**PE P-17:1_20:4**

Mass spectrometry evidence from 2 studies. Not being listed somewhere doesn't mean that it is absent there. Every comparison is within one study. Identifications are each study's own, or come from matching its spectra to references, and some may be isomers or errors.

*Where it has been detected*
* U2OS cells (Homo sapiens) | 1 study
* mPDAC1 cells (Mus musculus) | 1 study
* pancreatic cancer cells (Mus musculus) | 1 study